SPINT2 (Serine peptidase inhibitor, Kunitz type 2) in Canis lupus [F1P984]

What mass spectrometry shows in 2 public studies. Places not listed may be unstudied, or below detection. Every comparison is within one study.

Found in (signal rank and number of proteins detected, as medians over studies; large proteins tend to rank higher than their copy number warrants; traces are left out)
* cerebrospinal fluid  #400 of 1000 (1 study)

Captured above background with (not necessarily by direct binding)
* claudin 10b pull-down vs GFP alone — anti-GFP pull-downs from MDCK-C7 cells expressing tagged human claudins or GFP — 3x (n=4)
* claudin 12 pull-down vs GFP alone — anti-GFP pull-downs from MDCK-C7 cells expressing tagged human claudins or GFP — 2.3x (n=4)
* claudin 15 pull-down vs GFP alone — anti-GFP pull-downs from MDCK-C7 cells expressing tagged human claudins or GFP — 3.4x (n=4)
* claudin 18.2 pull-down vs GFP alone — anti-GFP pull-downs from MDCK-C7 cells expressing tagged human claudins or GFP — 4x (n=4)
* claudin 5 pull-down vs GFP alone — anti-GFP pull-downs from MDCK-C7 cells expressing tagged human claudins or GFP — 3.1x (n=4)

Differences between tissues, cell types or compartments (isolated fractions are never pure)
* SEC fraction 3 (EV-enriched) vs intact CSF — pooled cerebrospinal fluid from dogs — 12x lower (n=3)